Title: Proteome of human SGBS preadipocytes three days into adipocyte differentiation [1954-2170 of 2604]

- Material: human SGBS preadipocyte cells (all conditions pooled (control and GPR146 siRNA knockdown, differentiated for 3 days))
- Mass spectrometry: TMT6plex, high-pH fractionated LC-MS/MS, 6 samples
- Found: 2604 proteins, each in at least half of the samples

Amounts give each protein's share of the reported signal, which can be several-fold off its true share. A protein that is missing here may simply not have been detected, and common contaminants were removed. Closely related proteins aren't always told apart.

{"Symbol": "CYB5B", "Protein name": "Cytochrome b5 type B", "Share (ppm)": 67}
{"Symbol": "COL16A1", "Protein name": "Collagen alpha-1(XVI) chain", "Share (ppm)": 67}
{"Symbol": "MMP14", "Protein name": "Matrix metalloproteinase-14", "Share (ppm)": 67}
{"Symbol": "METAP1", "Protein name": "Methionine aminopeptidase 1", "Share (ppm)": 67}
{"Symbol": "CLNS1A", "Protein name": "Methylosome subunit pICln", "Share (ppm)": 67}
{"Symbol": "SPATS2L", "Protein name": "SPATS2-like protein", "Share (ppm)": 67}
{"Symbol": "SNRPB", "Protein name": "Small nuclear ribonucleoprotein-associated proteins B and B'", "Share (ppm)": 67}
{"Symbol": "DYNLT1", "Protein name": "Dynein light chain Tctex-type 1", "Share (ppm)": 66}
{"Symbol": "HTATIP2", "Protein name": "Protein HTATIP2", "Share (ppm)": 66}
{"Symbol": "HCCS", "Protein name": "Holocytochrome c-type synthase", "Share (ppm)": 66}
{"Symbol": "SLC16A3", "Protein name": "Monocarboxylate transporter 4", "Share (ppm)": 66}
{"Symbol": "PSPC1", "Protein name": "Paraspeckle component 1", "Share (ppm)": 66}
{"Symbol": "PSMD8", "Protein name": "26S proteasome non-ATPase regulatory subunit 8", "Share (ppm)": 66}
{"Symbol": "PFDN1", "Protein name": "Prefoldin subunit 1", "Share (ppm)": 66}
{"Symbol": "NOL9", "Protein name": "Polynucleotide 5'-hydroxyl-kinase NOL9", "Share (ppm)": 66}
{"Symbol": "VAC14", "Protein name": "Protein VAC14 homolog", "Share (ppm)": 66}
{"Symbol": "EIF2B3", "Protein name": "Translation initiation factor eIF2B subunit gamma", "Share (ppm)": 66}
{"Symbol": "MRPS9", "Protein name": "Small ribosomal subunit protein uS9m", "Share (ppm)": 66}
{"Symbol": "ACOT7", "Protein name": "Cytosolic acyl coenzyme A thioester hydrolase", "Share (ppm)": 66}
{"Symbol": "GRSF1", "Protein name": "G-rich sequence factor 1", "Share (ppm)": 66}
{"Symbol": "GNPAT", "Protein name": "Dihydroxyacetone phosphate acyltransferase", "Share (ppm)": 65}
{"Symbol": "PDGFRA", "Protein name": "Platelet-derived growth factor receptor alpha", "Share (ppm)": 65}
{"Symbol": "NFIX", "Protein name": "Nuclear factor 1 X-type", "Share (ppm)": 65}
{"Symbol": "CUL1", "Protein name": "Cullin-1", "Share (ppm)": 65}
{"Symbol": "PFAS", "Protein name": "Phosphoribosylformylglycinamidine synthase", "Share (ppm)": 65}
{"Symbol": "ARHGEF1", "Protein name": "Rho guanine nucleotide exchange factor 1", "Share (ppm)": 65}
{"Symbol": "DCTD", "Protein name": "Deoxycytidylate deaminase", "Share (ppm)": 65}
{"Symbol": "DHRS3", "Protein name": "Short-chain dehydrogenase/reductase 3", "Share (ppm)": 65}
{"Symbol": "NDUFB8", "Protein name": "NADH dehydrogenase [ubiquinone] 1 beta subcomplex subunit 8, mitochondrial", "Share (ppm)": 65}
{"Symbol": "SUPT6H", "Protein name": "Transcription elongation factor SPT6", "Share (ppm)": 65}
{"Symbol": "ADSL", "Protein name": "Adenylosuccinate lyase", "Share (ppm)": 65}
{"Symbol": "POLR2B", "Protein name": "DNA-directed RNA polymerase II subunit RPB2", "Share (ppm)": 65}
{"Symbol": "G3BP2", "Protein name": "Ras GTPase-activating protein-binding protein 2", "Share (ppm)": 65}
{"Symbol": "TXNDC12", "Protein name": "Thioredoxin domain-containing protein 12", "Share (ppm)": 65}
{"Symbol": "APP", "Protein name": "Amyloid-beta precursor protein", "Share (ppm)": 65}
{"Symbol": "H3C15", "Protein name": "Histone H3.2", "Share (ppm)": 65}
{"Symbol": "NUP88", "Protein name": "Nuclear pore complex protein Nup88", "Share (ppm)": 64}
{"Symbol": "DDRGK1", "Protein name": "DDRGK domain-containing protein 1", "Share (ppm)": 64}
{"Symbol": "P3H4", "Protein name": "Endoplasmic reticulum protein SC65", "Share (ppm)": 64}
{"Symbol": "WNK1", "Protein name": "Serine/threonine-protein kinase WNK1", "Share (ppm)": 64}
{"Symbol": "EIF3K", "Protein name": "Eukaryotic translation initiation factor 3 subunit K", "Share (ppm)": 64}
{"Symbol": "TUBB4A", "Protein name": "Tubulin beta-4A chain", "Share (ppm)": 64}
{"Symbol": "STXBP3", "Protein name": "Syntaxin-binding protein 3", "Share (ppm)": 64}
{"Symbol": "NCOA5", "Protein name": "Nuclear receptor coactivator 5", "Share (ppm)": 64}
{"Symbol": "SCYL1", "Protein name": "N-terminal kinase-like protein", "Share (ppm)": 63}
{"Symbol": "RASA3", "Protein name": "Ras GTPase-activating protein 3", "Share (ppm)": 63}
{"Symbol": "PDZD11", "Protein name": "PDZ domain-containing protein 11", "Share (ppm)": 63}
{"Symbol": "DDI2", "Protein name": "Protein DDI1 homolog 2", "Share (ppm)": 63}
{"Symbol": "HSPA1L", "Protein name": "Heat shock 70 kDa protein 1-like", "Share (ppm)": 63}
{"Symbol": "CCDC50", "Protein name": "Coiled-coil domain-containing protein 50", "Share (ppm)": 63}
{"Symbol": "CERCAM", "Protein name": "Inactive glycosyltransferase 25 family member 3", "Share (ppm)": 63}
{"Symbol": "GNPNAT1", "Protein name": "Glucosamine 6-phosphate N-acetyltransferase", "Share (ppm)": 63}
{"Symbol": "DDX3Y", "Protein name": "ATP-dependent RNA helicase DDX3Y", "Share (ppm)": 63}
{"Symbol": "TAX1BP3", "Protein name": "Tax1-binding protein 3", "Share (ppm)": 62}
{"Symbol": "BZW2", "Protein name": "eIF5-mimic protein 1", "Share (ppm)": 62}
{"Symbol": "SLC25A13", "Protein name": "Electrogenic aspartate/glutamate antiporter SLC25A13, mitochondrial", "Share (ppm)": 62}
{"Symbol": "PPP2R1B", "Protein name": "Serine/threonine-protein phosphatase 2A 65 kDa regulatory subunit A beta isoform", "Share (ppm)": 62}
{"Symbol": "NFS1", "Protein name": "Cysteine desulfurase", "Share (ppm)": 62}
{"Symbol": "EIF2B4", "Protein name": "Translation initiation factor eIF2B subunit delta", "Share (ppm)": 62}
{"Symbol": "HPRT1", "Protein name": "Hypoxanthine-guanine phosphoribosyltransferase", "Share (ppm)": 61}
{"Symbol": "CYC1", "Protein name": "Cytochrome c1, heme protein, mitochondrial", "Share (ppm)": 61}
{"Symbol": "SYNC", "Protein name": "Syncoilin", "Share (ppm)": 61}
{"Symbol": "GOSR2", "Protein name": "Golgi SNAP receptor complex member 2", "Share (ppm)": 61}
{"Symbol": "IMPA1", "Protein name": "Inositol monophosphatase 1", "Share (ppm)": 61}
{"Symbol": "FXR2", "Protein name": "RNA-binding protein FXR2", "Share (ppm)": 61}
{"Symbol": "OSTF1", "Protein name": "Osteoclast-stimulating factor 1", "Share (ppm)": 61}
{"Symbol": "MICOS13", "Protein name": "MICOS complex subunit MIC13", "Share (ppm)": 61}
{"Symbol": "DGKA", "Protein name": "Diacylglycerol kinase alpha", "Share (ppm)": 61}
{"Symbol": "ACY1", "Protein name": "Aminoacylase-1", "Share (ppm)": 60}
{"Symbol": "ACIN1", "Protein name": "Apoptotic chromatin condensation inducer in the nucleus", "Share (ppm)": 60}
{"Symbol": "PELO", "Protein name": "Protein pelota homolog", "Share (ppm)": 60}
{"Symbol": "EML4", "Protein name": "Echinoderm microtubule-associated protein-like 4", "Share (ppm)": 60}
{"Symbol": "BRIX1", "Protein name": "Ribosome biogenesis protein BRX1 homolog", "Share (ppm)": 60}
{"Symbol": "PDPR", "Protein name": "Pyruvate dehydrogenase phosphatase regulatory subunit, mitochondrial", "Share (ppm)": 60}
{"Symbol": "MYLK", "Protein name": "Myosin light chain kinase, smooth muscle", "Share (ppm)": 60}
{"Symbol": "CHMP1A", "Protein name": "Charged multivesicular body protein 1a", "Share (ppm)": 59}
{"Symbol": "MRPL4", "Protein name": "Large ribosomal subunit protein uL4m", "Share (ppm)": 59}
{"Symbol": "PAIP1", "Protein name": "Polyadenylate-binding protein-interacting protein 1", "Share (ppm)": 59}
{"Symbol": "VCAN", "Protein name": "Versican core protein", "Share (ppm)": 59}
{"Symbol": "PPIE", "Protein name": "Peptidyl-prolyl cis-trans isomerase E", "Share (ppm)": 59}
{"Symbol": "GIGYF2", "Protein name": "GRB10-interacting GYF protein 2", "Share (ppm)": 59}
{"Symbol": "PLBD2", "Protein name": "Putative phospholipase B-like 2", "Share (ppm)": 59}
{"Symbol": "LEMD2", "Protein name": "LEM domain-containing protein 2", "Share (ppm)": 59}
{"Symbol": "LIMS1", "Protein name": "LIM and senescent cell antigen-like-containing domain protein 1", "Share (ppm)": 59}
{"Symbol": "MRPL44", "Protein name": "Large ribosomal subunit protein mL44", "Share (ppm)": 59}
{"Symbol": "STK39", "Protein name": "STE20/SPS1-related proline-alanine-rich protein kinase", "Share (ppm)": 58}
{"Symbol": "FNDC3A", "Protein name": "Fibronectin type-III domain-containing protein 3A", "Share (ppm)": 58}
{"Symbol": "TOP2B", "Protein name": "DNA topoisomerase 2-beta", "Share (ppm)": 58}
{"Symbol": "SUMF1", "Protein name": "Formylglycine-generating enzyme", "Share (ppm)": 58}
{"Symbol": "EXOC2", "Protein name": "Exocyst complex component 2", "Share (ppm)": 58}
{"Symbol": "FADS2", "Protein name": "Acyl-CoA 6-desaturase", "Share (ppm)": 58}
{"Symbol": "ABHD14B", "Protein name": "Putative protein-lysine deacylase ABHD14B", "Share (ppm)": 58}
{"Symbol": "SF3A3", "Protein name": "Splicing factor 3A subunit 3", "Share (ppm)": 58}
{"Symbol": "PLAC9", "Protein name": "Placenta-specific protein 9", "Share (ppm)": 58}
{"Symbol": "DERL2", "Protein name": "Derlin-2", "Share (ppm)": 58}
{"Symbol": "RANBP9", "Protein name": "Ran-binding protein 9", "Share (ppm)": 57}
{"Symbol": "FHL3", "Protein name": "Four and a half LIM domains protein 3", "Share (ppm)": 57}
{"Symbol": "ARL6IP5", "Protein name": "PRA1 family protein 3", "Share (ppm)": 57}
{"Symbol": "FAM98A", "Protein name": "Protein FAM98A", "Share (ppm)": 57}
{"Symbol": "MPDU1", "Protein name": "Mannose-P-dolichol utilization defect 1 protein", "Share (ppm)": 57}
{"Symbol": "CTSK", "Protein name": "Cathepsin K", "Share (ppm)": 57}
{"Symbol": "SESTD1", "Protein name": "SEC14 domain and spectrin repeat-containing protein 1", "Share (ppm)": 57}
{"Symbol": "GALM", "Protein name": "Galactose mutarotase", "Share (ppm)": 57}
{"Symbol": "WDFY1", "Protein name": "WD repeat and FYVE domain-containing protein 1", "Share (ppm)": 57}
{"Symbol": "RABGAP1", "Protein name": "Rab GTPase-activating protein 1", "Share (ppm)": 57}
{"Symbol": "INPP1", "Protein name": "Inositol polyphosphate 1-phosphatase", "Share (ppm)": 57}
{"Symbol": "SORD", "Protein name": "Sorbitol dehydrogenase", "Share (ppm)": 57}
{"Symbol": "DIS3", "Protein name": "Exosome complex exonuclease RRP44", "Share (ppm)": 57}
{"Symbol": "STAT6", "Protein name": "Signal transducer and activator of transcription 6", "Share (ppm)": 57}
{"Symbol": "SYNE1", "Protein name": "Nesprin-1", "Share (ppm)": 56}
{"Symbol": "NT5DC1", "Protein name": "5'-nucleotidase domain-containing protein 1", "Share (ppm)": 56}
{"Symbol": "WBP11", "Protein name": "WW domain-binding protein 11", "Share (ppm)": 56}
{"Symbol": "AFG2B", "Protein name": "ATPase family gene 2 protein homolog B", "Share (ppm)": 56}
{"Symbol": "COPS8", "Protein name": "COP9 signalosome complex subunit 8", "Share (ppm)": 56}
{"Symbol": "EXOC7", "Protein name": "Exocyst complex component 7", "Share (ppm)": 56}
{"Symbol": "ARFGAP2", "Protein name": "ADP-ribosylation factor GTPase-activating protein 2", "Share (ppm)": 56}
{"Symbol": "ATG3", "Protein name": "Ubiquitin-like-conjugating enzyme ATG3", "Share (ppm)": 56}
{"Symbol": "MAP2K1", "Protein name": "Dual specificity mitogen-activated protein kinase kinase 1", "Share (ppm)": 56}
{"Symbol": "TBCC", "Protein name": "Tubulin-specific chaperone C", "Share (ppm)": 56}
{"Symbol": "TSFM", "Protein name": "Elongation factor Ts, mitochondrial", "Share (ppm)": 56}
{"Symbol": "WIPI1", "Protein name": "WD repeat domain phosphoinositide-interacting protein 1", "Share (ppm)": 56}
{"Symbol": "CUL3", "Protein name": "Cullin-3", "Share (ppm)": 56}
{"Symbol": "YTHDF2", "Protein name": "YTH domain-containing family protein 2", "Share (ppm)": 56}
{"Symbol": "TBCB", "Protein name": "Tubulin-folding cofactor B", "Share (ppm)": 55}
{"Symbol": "TRMT10C", "Protein name": "tRNA methyltransferase 10 homolog C", "Share (ppm)": 55}
{"Symbol": "GCLC", "Protein name": "Glutamate--cysteine ligase catalytic subunit", "Share (ppm)": 55}
{"Symbol": "MEST", "Protein name": "Mesoderm-specific transcript homolog protein", "Share (ppm)": 55}
{"Symbol": "ACOT9", "Protein name": "Acyl-coenzyme A thioesterase 9, mitochondrial", "Share (ppm)": 55}
{"Symbol": "AAMDC", "Protein name": "Mth938 domain-containing protein", "Share (ppm)": 55}
{"Symbol": "DEPTOR", "Protein name": "DEP domain-containing mTOR-interacting protein", "Share (ppm)": 55}
{"Symbol": "RAB35", "Protein name": "Ras-related protein Rab-35", "Share (ppm)": 55}
{"Symbol": "ANO6", "Protein name": "Anoctamin-6", "Share (ppm)": 55}
{"Symbol": "RBBP7", "Protein name": "Histone-binding protein RBBP7", "Share (ppm)": 55}
{"Symbol": "RIOK3", "Protein name": "Serine/threonine-protein kinase RIO3", "Share (ppm)": 55}
{"Symbol": "SCPEP1", "Protein name": "Retinoid-inducible serine carboxypeptidase", "Share (ppm)": 54}
{"Symbol": "AMPH", "Protein name": "Amphiphysin", "Share (ppm)": 54}
{"Symbol": "ZC3H18", "Protein name": "Zinc finger CCCH domain-containing protein 18", "Share (ppm)": 54}
{"Symbol": "SNRPA", "Protein name": "U1 small nuclear ribonucleoprotein A", "Share (ppm)": 54}
{"Symbol": "CMC1", "Protein name": "COX assembly mitochondrial protein homolog", "Share (ppm)": 54}
{"Symbol": "ARFIP1", "Protein name": "Arfaptin-1", "Share (ppm)": 54}
{"Symbol": "FIS1", "Protein name": "Mitochondrial fission 1 protein", "Share (ppm)": 54}
{"Symbol": "ARFGEF1", "Protein name": "Brefeldin A-inhibited guanine nucleotide-exchange protein 1", "Share (ppm)": 54}
{"Symbol": "NUDCD2", "Protein name": "NudC domain-containing protein 2", "Share (ppm)": 54}
{"Symbol": "BOLA2", "Protein name": "BolA-like protein 2", "Share (ppm)": 54}
{"Symbol": "LGALS3BP", "Protein name": "Galectin-3-binding protein", "Share (ppm)": 53}
{"Symbol": "HINT2", "Protein name": "Adenosine 5'-monophosphoramidase HINT2", "Share (ppm)": 53}
{"Symbol": "NRP1", "Protein name": "Neuropilin-1", "Share (ppm)": 53}
{"Symbol": "DDX19A", "Protein name": "ATP-dependent RNA helicase DDX19A", "Share (ppm)": 53}
{"Symbol": "PRRC2A", "Protein name": "Protein PRRC2A", "Share (ppm)": 53}
{"Symbol": "TRIP4", "Protein name": "Activating signal cointegrator 1", "Share (ppm)": 53}
{"Symbol": "DNAJC19", "Protein name": "Mitochondrial import inner membrane translocase subunit TIM14", "Share (ppm)": 53}
{"Symbol": "TOR1AIP2", "Protein name": "Torsin-1A-interacting protein 2", "Share (ppm)": 53}
{"Symbol": "CPOX", "Protein name": "Oxygen-dependent coproporphyrinogen-III oxidase, mitochondrial", "Share (ppm)": 53}
{"Symbol": "PRPS1", "Protein name": "Ribose-phosphate pyrophosphokinase 1", "Share (ppm)": 53}
{"Symbol": "HMGCL", "Protein name": "Hydroxymethylglutaryl-CoA lyase, mitochondrial", "Share (ppm)": 53}
{"Symbol": "WASHC4", "Protein name": "WASH complex subunit 4", "Share (ppm)": 53}
{"Symbol": "GBP2", "Protein name": "Guanylate-binding protein 2", "Share (ppm)": 53}
{"Symbol": "ME3", "Protein name": "NADP-dependent malic enzyme, mitochondrial", "Share (ppm)": 53}
{"Symbol": "DRG1", "Protein name": "Developmentally-regulated GTP-binding protein 1", "Share (ppm)": 53}
{"Symbol": "PDCD5", "Protein name": "Programmed cell death protein 5", "Share (ppm)": 52}
{"Symbol": "TXNDC17", "Protein name": "Thioredoxin domain-containing protein 17", "Share (ppm)": 52}
{"Symbol": "WASHC5", "Protein name": "WASH complex subunit 5", "Share (ppm)": 52}
{"Symbol": "OSBP", "Protein name": "Oxysterol-binding protein 1", "Share (ppm)": 52}
{"Symbol": "RELA", "Protein name": "Transcription factor p65", "Share (ppm)": 52}
{"Symbol": "FUBP1", "Protein name": "Far upstream element-binding protein 1", "Share (ppm)": 51}
{"Symbol": "RPA3", "Protein name": "Replication protein A 14 kDa subunit", "Share (ppm)": 51}
{"Symbol": "NEDD4", "Protein name": "E3 ubiquitin-protein ligase NEDD4", "Share (ppm)": 51}
{"Symbol": "ITM2B", "Protein name": "Integral membrane protein 2B", "Share (ppm)": 51}
{"Symbol": "LSM12", "Protein name": "Protein LSM12", "Share (ppm)": 51}
{"Symbol": "TIAL1", "Protein name": "Nucleolysin TIAR", "Share (ppm)": 51}
{"Symbol": "SNRPD3", "Protein name": "Small nuclear ribonucleoprotein Sm D3", "Share (ppm)": 51}
{"Symbol": "NASP", "Protein name": "Nuclear autoantigenic sperm protein", "Share (ppm)": 51}
{"Symbol": "RBM8A", "Protein name": "RNA-binding protein 8A", "Share (ppm)": 51}
{"Symbol": "CROT", "Protein name": "Peroxisomal carnitine O-octanoyltransferase", "Share (ppm)": 50}
{"Symbol": "MAN1A1", "Protein name": "Mannosyl-oligosaccharide 1,2-alpha-mannosidase IA", "Share (ppm)": 50}
{"Symbol": "ACP1", "Protein name": "Low molecular weight phosphotyrosine protein phosphatase", "Share (ppm)": 50}
{"Symbol": "NIPSNAP3A", "Protein name": "Protein NipSnap homolog 3A", "Share (ppm)": 50}
{"Symbol": "PPIL3", "Protein name": "Peptidyl-prolyl cis-trans isomerase-like 3", "Share (ppm)": 50}
{"Symbol": "TMEM30A", "Protein name": "Cell cycle control protein 50A", "Share (ppm)": 50}
{"Symbol": "PROCR", "Protein name": "Endothelial protein C receptor", "Share (ppm)": 50}
{"Symbol": "COG4", "Protein name": "Conserved oligomeric Golgi complex subunit 4", "Share (ppm)": 50}
{"Symbol": "IDI1", "Protein name": "Isopentenyl-diphosphate Delta-isomerase 1", "Share (ppm)": 50}
{"Symbol": "TSC22D3", "Protein name": "TSC22 domain family protein 3", "Share (ppm)": 50}
{"Symbol": "STARD7", "Protein name": "StAR-related lipid transfer protein 7, mitochondrial", "Share (ppm)": 50}
{"Symbol": "NUP43", "Protein name": "Nucleoporin Nup43", "Share (ppm)": 50}
{"Symbol": "NUP214", "Protein name": "Nuclear pore complex protein Nup214", "Share (ppm)": 50}
{"Symbol": "HINT1", "Protein name": "Adenosine 5'-monophosphoramidase HINT1", "Share (ppm)": 50}
{"Symbol": "ARL2", "Protein name": "ADP-ribosylation factor-like protein 2", "Share (ppm)": 50}
{"Symbol": "PTPN1", "Protein name": "Tyrosine-protein phosphatase non-receptor type 1", "Share (ppm)": 50}
{"Symbol": "CYB5R1", "Protein name": "NADH-cytochrome b5 reductase 1", "Share (ppm)": 50}
{"Symbol": "NDUFA5", "Protein name": "NADH dehydrogenase [ubiquinone] 1 alpha subcomplex subunit 5", "Share (ppm)": 50}
{"Symbol": "TCERG1", "Protein name": "Transcription elongation regulator 1", "Share (ppm)": 50}
{"Symbol": "UFM1", "Protein name": "Ubiquitin-fold modifier 1", "Share (ppm)": 50}
{"Symbol": "MRPL22", "Protein name": "Large ribosomal subunit protein uL22m", "Share (ppm)": 50}
{"Symbol": "AIMP2", "Protein name": "Aminoacyl tRNA synthase complex-interacting multifunctional protein 2", "Share (ppm)": 50}
{"Symbol": "SPRYD4", "Protein name": "SPRY domain-containing protein 4", "Share (ppm)": 49}
{"Symbol": "L3HYPDH", "Protein name": "Trans-3-hydroxy-L-proline dehydratase", "Share (ppm)": 49}
{"Symbol": "ENDOD1", "Protein name": "Endonuclease domain-containing 1 protein", "Share (ppm)": 49}
{"Symbol": "AKAP8L", "Protein name": "A-kinase anchor protein 8-like", "Share (ppm)": 49}
{"Symbol": "ARHGAP18", "Protein name": "Rho GTPase-activating protein 18", "Share (ppm)": 49}
{"Symbol": "EIF3F", "Protein name": "Eukaryotic translation initiation factor 3 subunit F", "Share (ppm)": 49}
{"Symbol": "LOX", "Protein name": "Protein-lysine 6-oxidase", "Share (ppm)": 49}
{"Symbol": "NUP85", "Protein name": "Nuclear pore complex protein Nup85", "Share (ppm)": 49}
{"Symbol": "PPP1R21", "Protein name": "Protein phosphatase 1 regulatory subunit 21", "Share (ppm)": 49}
{"Symbol": "LGALS3", "Protein name": "Galectin-3", "Share (ppm)": 49}
{"Symbol": "PIEZO1", "Protein name": "Piezo-type mechanosensitive ion channel component 1", "Share (ppm)": 49}
{"Symbol": "NUP35", "Protein name": "Nucleoporin NUP35", "Share (ppm)": 49}
{"Symbol": "MRPL9", "Protein name": "Large ribosomal subunit protein bL9m", "Share (ppm)": 48}
{"Symbol": "MCAM", "Protein name": "Cell surface glycoprotein MUC18", "Share (ppm)": 48}
{"Symbol": "VIPAS39", "Protein name": "Spermatogenesis-defective protein 39 homolog", "Share (ppm)": 48}
{"Symbol": "NOC3L", "Protein name": "Nucleolar complex protein 3 homolog", "Share (ppm)": 48}
{"Symbol": "U2SURP", "Protein name": "U2 snRNP-associated SURP motif-containing protein", "Share (ppm)": 48}
{"Symbol": "GNB4", "Protein name": "Guanine nucleotide-binding protein subunit beta-4", "Share (ppm)": 48}
{"Symbol": "PSME3", "Protein name": "Proteasome activator complex subunit 3", "Share (ppm)": 48}
{"Symbol": "NPC1", "Protein name": "NPC intracellular cholesterol transporter 1", "Share (ppm)": 48}
{"Symbol": "MRPL23", "Protein name": "Large ribosomal subunit protein uL23m", "Share (ppm)": 48}
{"Symbol": "FHOD1", "Protein name": "FH1/FH2 domain-containing protein 1", "Share (ppm)": 48}